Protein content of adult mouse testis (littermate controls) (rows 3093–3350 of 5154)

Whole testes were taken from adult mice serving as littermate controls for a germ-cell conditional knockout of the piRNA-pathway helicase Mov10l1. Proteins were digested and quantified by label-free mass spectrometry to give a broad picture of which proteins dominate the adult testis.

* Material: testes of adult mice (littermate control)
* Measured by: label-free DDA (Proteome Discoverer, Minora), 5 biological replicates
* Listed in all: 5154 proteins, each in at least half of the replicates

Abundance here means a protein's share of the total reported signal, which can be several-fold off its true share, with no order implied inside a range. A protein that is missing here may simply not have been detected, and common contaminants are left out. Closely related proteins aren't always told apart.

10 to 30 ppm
* 44151444-44233888(-)
* Aak1 – AP2-associated protein kinase 1
* Abcd1 – ATP-binding cassette sub-family D member 1
* Acot8 – Acyl-coenzyme A thioesterase 8
* Acsm3 – Acyl-coenzyme A synthetase ACSM3, mitochondrial
* Adgb – Androglobin
* Aldh5a1 – Succinate-semialdehyde dehydrogenase, mitochondrial
* Alkbh5 – RNA demethylase ALKBH5
* Ap2s1 – AP-2 complex subunit sigma
* Ap3m2 – AP-3 complex subunit mu-2
* Arhgap5 – Rho GTPase-activating protein 5
* Arhgdib – Rho GDP-dissociation inhibitor 2
* Arid2 – AT-rich interactive domain-containing protein 2
* Armc10 – Armadillo repeat-containing protein 10
* Armc6 – Armadillo repeat-containing protein 6
* Arpp19 – cAMP-regulated phosphoprotein 19
* Asf1b – Histone chaperone ASF1B
* Atg2b – Autophagy-related protein 2 homolog B
* Atg3 – Ubiquitin-like-conjugating enzyme ATG3
* Atp2b1 – Plasma membrane calcium-transporting ATPase 1
* Atp5pf – ATP synthase peripheral stalk subunit F6, mitochondrial
* Babam2 – BRISC and BRCA1-A complex member 2
* Bax – Apoptosis regulator BAX
* Bphl – Serine hydrolase BPHL
* Bpnt2 – Golgi-resident adenosine 3',5'-bisphosphate 3'-phosphatase
* Brat1 – Integrator complex assembly factor BRAT1
* Brd2 – Bromodomain-containing protein 2
* Bri3bp – BRI3-binding protein
* Bud31 – Protein BUD31 homolog
* Ca3 – Carbonic anhydrase 3
* Capzb – F-actin-capping protein subunit beta
* Casp8ap2 – CASP8-associated protein 2
* Cavin3 – Caveolae-associated protein 3
* Ccnk – Cyclin-K
* Cd46 – Membrane cofactor protein
* Cd59b – CD59B glycoprotein
* Celf2 – CUGBP Elav-like family member 2
* Cep41 – Centrosomal protein of 41 kDa
* Cfap251 – Cilia- and flagella-associated protein 251
* Chkb – Choline/ethanolamine kinase
* Cimip6 – Ciliary microtubule inner protein 6
* Ckap2 – Cytoskeleton-associated protein 2
* Clcc1 – Chloride channel CLIC-like protein 1
* Cnot11 – CCR4-NOT transcription complex subunit 11
* Cnp – 2',3'-cyclic-nucleotide 3'-phosphodiesterase
* Colgalt1 – Procollagen galactosyltransferase 1
* Comtd1 – Catechol O-methyltransferase domain-containing protein 1
* Copz1 – Coatomer subunit zeta-1
* Cpsf4 – Cleavage and polyadenylation specificity factor subunit 4
* Crot – Peroxisomal carnitine O-octanoyltransferase
* Csk – Tyrosine-protein kinase CSK
* Ctbp2 – C-terminal-binding protein 2
* Cyp27a1 – Sterol 26-hydroxylase, mitochondrial
* Dcaf1 – DDB1- and CUL4-associated factor 1
* Dcaf6 – DDB1- and CUL4-associated factor 6
* Dcaf7 – DDB1- and CUL4-associated factor 7
* Dctn6 – Dynactin subunit 6
* Dcun1d5 – DCN1-like protein 5
* Dhx8 – ATP-dependent RNA helicase DHX8
* Dido1 – Death-inducer obliterator 1
* Dkc1 – H/ACA ribonucleoprotein complex subunit DKC1
* Dmrt1 – Doublesex- and mab-3-related transcription factor 1
* Dnaaf19 – Dynein axonemal assembly factor 19
* Dnaja3 – DnaJ homolog subfamily A member 3, mitochondrial
* Dock8 – Dedicator of cytokinesis protein 8
* Dpy19l1 – Protein C-mannosyl-transferase DPY19L1
* Dtna – Dystrobrevin alpha
* Dvl2 – Segment polarity protein dishevelled homolog DVL-2
* Dym – Dymeclin
* Dyrk1a – Dual specificity tyrosine-phosphorylation-regulated kinase 1A
* Dyrk1b – Dual specificity tyrosine-phosphorylation-regulated kinase 1B
* Eci3 – Enoyl-CoA delta isomerase 3, peroxisomal
* Ehhadh – Peroxisomal bifunctional enzyme
* Eppin – Eppin
* Ergic1 – Endoplasmic reticulum-Golgi intermediate compartment protein 1
* Espl1 – Separin
* Esyt2 – Extended synaptotagmin-2
* Exoc3l1 – Exocyst complex component 3-like protein
* Fads1 – Acyl-CoA (8-3)-desaturase
* Fbxo2 – F-box only protein 2
* Fbxo36 – F-box only protein 36
* Fbxo7 – F-box only protein 7
* Fmr1 – Fragile X messenger ribonucleoprotein 1
* Fn1 – Fibronectin
* Fuca1 – Tissue alpha-L-fucosidase
* Gaa – Lysosomal alpha-glucosidase
* Galm – Galactose mutarotase
* Gbe1 – 1,4-alpha-glucan-branching enzyme
* Gca – Grancalcin
* Gde1 – Glycerophosphodiester phosphodiesterase 1
* Gja1 – Gap junction alpha-1 protein
* Gpat2 – Glycerol-3-phosphate acyltransferase 2, mitochondrial
* Gstt4 – Glutathione S-transferase theta-4
* Gtpbp2 – GTP-binding protein 2
* H2-D1 – H-2 class I histocompatibility antigen, D-K alpha chain
* H2-K1 – H-2 class I histocompatibility antigen, K-B alpha chain
* H2bl1 – Histone H2B variant L1
* Haus4 – HAUS augmin-like complex subunit 4
* Hells – Lymphocyte-specific helicase
* Herc2 – E3 ubiquitin-protein ligase HERC2
* Hmgn1 – Non-histone chromosomal protein HMG-14
* Hnrnph2 – Heterogeneous nuclear ribonucleoprotein H2
* Iftap – Intraflagellar transport-associated protein
* Igf2r – Cation-independent mannose-6-phosphate receptor
* Ints3 – Integrator complex subunit 3
* Kcmf1 – E3 ubiquitin-protein ligase KCMF1
* Kiaa1328 – Protein hinderin
* Kif5c – Kinesin heavy chain isoform 5C
* Knstrn – Small kinetochore-associated protein
* Lhpp – Phospholysine phosphohistidine inorganic pyrophosphate phosphatase
* Lims1 – LIM and senescent cell antigen-like-containing domain protein 1
* Lin7a – Protein lin-7 homolog A
* Lmod1 – Leiomodin-1
* Maea – E3 ubiquitin-protein transferase MAEA
* Magt1 – Dolichyl-diphosphooligosaccharide--protein glycosyltransferase subunit MAGT1
* Maoa – Amine oxidase [flavin-containing] A
* Maob – Amine oxidase [flavin-containing] B
* Mapkapk2 – MAP kinase-activated protein kinase 2
* Mavs – Mitochondrial antiviral-signaling protein
* Mcrip1 – Mapk-regulated corepressor-interacting protein 1
* Med17 – Mediator of RNA polymerase II transcription subunit 17
* Mfap1b – Microfibrillar-associated protein 1B
* Mindy1 – Ubiquitin carboxyl-terminal hydrolase MINDY-1
* Mme – Neprilysin
* Mob2 – MOB kinase activator 2
* Mri1 – Methylthioribose-1-phosphate isomerase
* Mrpl39 – Large ribosomal subunit protein mL39
* Mrps30 – Large ribosomal subunit protein mL65
* Mtch1 – Mitochondrial carrier homolog 1
* Mthfr – Methylenetetrahydrofolate reductase (NADPH)
* Mtmr2 – Phosphatidylinositol-3,5-bisphosphate 3-phosphatase MTMR2
* Mycbpap – MYCBP-associated protein
* Myo7b – Unconventional myosin-VIIb
* Ncapd2 – Condensin complex subunit 1
* Ndrg1 – Protein NDRG1
* Nelfe – Negative elongation factor E
* Nipbl – Nipped-B-like protein
* Nipsnap3b – Protein NipSnap homolog 3B
* Nop9 – Nucleolar protein 9
* Nubp2 – Cytosolic Fe-S cluster assembly factor NUBP2
* Nucks1 – Nuclear ubiquitous casein and cyclin-dependent kinase substrate 1
* Nudt12 – NAD-capped RNA hydrolase NUDT12
* Nudt19 – Acyl-coenzyme A diphosphatase NUDT19
* Nup37 – Nucleoporin Nup37
* Nup85 – Nuclear pore complex protein Nup85
* Osgep – tRNA N6-adenosine threonylcarbamoyltransferase
* Ostf1 – Osteoclast-stimulating factor 1
* Otulin – Ubiquitin thioesterase otulin
* P01864 – Ig gamma-2A chain C region secreted form
* P4ha1 – Prolyl 4-hydroxylase subunit alpha-1
* Pacs2 – Phosphofurin acidic cluster sorting protein 2
* Pak1 – Serine/threonine-protein kinase PAK 1
* Parva – Alpha-parvin
* Pde10a – cAMP and cAMP-inhibited cGMP 3',5'-cyclic phosphodiesterase 10A
* Pdpk1 – 3-phosphoinositide-dependent protein kinase 1
* Pelo – Protein pelota homolog
* Pex11b – Peroxisomal membrane protein 11B
* Pfkfb2 – 6-phosphofructo-2-kinase/fructose-2,6-bisphosphatase 2
* Pfkfb4 – 6-phosphofructo-2-kinase/fructose-2,6-bisphosphatase 4
* Phf10 – PHD finger protein 10
* Pias4 – E3 SUMO-protein ligase PIAS4
* Poldip2 – Polymerase delta-interacting protein 2
* Pomt1 – Protein O-mannosyl-transferase 1
* Ppp1ca – Serine/threonine-protein phosphatase PP1-alpha catalytic subunit
* Ppp1r21 – Protein phosphatase 1 regulatory subunit 21
* Prkag2 – 5'-AMP-activated protein kinase subunit gamma-2
* Prp4k – Serine/threonine-protein kinase PRP4 homolog
* Prpf40b – Pre-mRNA-processing factor 40 homolog B
* Prss55 – Serine protease 55
* Psmc3ip – Homologous-pairing protein 2 homolog
* Psme3ip1 – PSME3-interacting protein
* Ptpn9 – Tyrosine-protein phosphatase non-receptor type 9
* Ptrh2 – Peptidyl-tRNA hydrolase 2, mitochondrial
* Pus10 – tRNA pseudouridine synthase Pus10
* Pus7 – Pseudouridylate synthase 7 homolog
* Pycr3 – Pyrroline-5-carboxylate reductase 3
* Q80Y39 – Uncharacterized protein C10orf62 homolog
* Rab11fip2 – Rab11 family-interacting protein 2
* Rab3ip – Rab-3A-interacting protein
* Rbm15 – RNA-binding protein 15
* Rbm5 – RNA-binding protein 5
* Rfc4 – Replication factor C subunit 4
* Rnf123 – E3 ubiquitin-protein ligase RNF123
* Rnf126 – E3 ubiquitin-protein ligase RNF126
* Rps6ka5 – Ribosomal protein S6 kinase alpha-5
* Rrp12 – RRP12-like protein
* Rtf1 – RNA polymerase-associated protein RTF1 homolog
* Sbf1 – Myotubularin-related protein 5
* Serf1 – Small EDRK-rich factor 1
* Serf2 – Small EDRK-rich factor 2
* Serpinb1b – Leukocyte elastase inhibitor B
* Serpind1 – Heparin cofactor 2
* Sfr1 – Swi5-dependent recombination DNA repair protein 1 homolog
* Sh3bgrl – Adapter Sh3bgrl
* Sh3gl2 – Endophilin-A1
* Shpk – Sedoheptulokinase
* Slc7a8 – Large neutral amino acids transporter small subunit 2
* Slc9b1 – Sodium/hydrogen exchanger 9B1
* Smap2 – Stromal membrane-associated protein 2
* Smyd5 – Protein-lysine N-trimethyltransferase SMYD5
* Snf8 – Vacuolar-sorting protein SNF8
* Snx9 – Sorting nexin-9
* Sorbs1 – Sorbin and SH3 domain-containing protein 1
* Spag7 – Sperm-associated antigen 7
* Spart – Spartin
* Spata21 – Spermatogenesis-associated protein 21
* Spink2 – Serine protease inhibitor Kazal-type 2
* Spon1 – Spondin-1
* Spryd7 – SPRY domain-containing protein 7
* Ssna1 – Microtubule nucleation factor SSNA1
* Star – Steroidogenic acute regulatory protein, mitochondrial
* Stk38 – Serine/threonine-protein kinase 38
* Stx17 – Syntaxin-17
* Suco – SUN domain-containing ossification factor
* Sufu – Suppressor of fused homolog
* Sun3 – SUN domain-containing protein 3
* Supt4h1b – Transcription elongation factor SPT4-B
* Susd2 – Sushi domain-containing protein 2
* Syne3 – Nesprin-3
* Synj1 – Synaptojanin-1
* Taf6 – Transcription initiation factor TFIID subunit 6
* Taf9 – Transcription initiation factor TFIID subunit 9
* Tapt1 – Transmembrane anterior posterior transformation protein 1
* Tars2 – Threonine--tRNA ligase, mitochondrial
* Tbc1d9b – TBC1 domain family member 9B
* Tdp1 – Tyrosyl-DNA phosphodiesterase 1
* Tesmin – Tesmin
* Tex29 – Testis-expressed protein 29
* Thoc5 – THO complex subunit 5 homolog
* Thoc6 – THO complex subunit 6 homolog
* Timm23 – Mitochondrial import inner membrane translocase subunit Tim23
* Tmem175 – Endosomal/lysosomal proton channel TMEM175
* Tmem87a – Transmembrane protein 87A
* Tmx3 – Protein disulfide-isomerase TMX3
* Toe1 – Target of EGR1 protein 1
* Tom1l2 – TOM1-like protein 2
* Tprg1l – Tumor protein p63-regulated gene 1-like protein
* Tpx2 – Targeting protein for Xklp2
* Traf3ip1 – TRAF3-interacting protein 1
* Trappc13 – Trafficking protein particle complex subunit 13
* Trim25 – E3 ubiquitin/ISG15 ligase TRIM25
* Trmt10a – tRNA methyltransferase 10 homolog A
* Trp53i11 – Tumor protein p53-inducible protein 11
* Tsnaxip1 – Translin-associated factor X-interacting protein 1
* Tubb2a – Tubulin beta-2A chain
* Tut1 – Speckle targeted PIP5K1A-regulated poly(A) polymerase
* Tut7 – Terminal uridylyltransferase 7
* Txlna – Alpha-taxilin
* Urod – Uroporphyrinogen decarboxylase
* Usp28 – Ubiquitin carboxyl-terminal hydrolase 28
* Vps11 – Vacuolar protein sorting-associated protein 11 homolog
* Wasl – Actin nucleation-promoting factor WASL
* Wbp2nl – Postacrosomal sheath WW domain-binding protein
* Wipf3 – WAS/WASL-interacting protein family member 3
* Xab2 – Pre-mRNA-splicing factor SYF1
* Zdhhc17 – Palmitoyltransferase ZDHHC17
* Znf622 – Cytoplasmic 60S subunit biogenesis factor ZNF622
* Zwilch – Protein zwilch homolog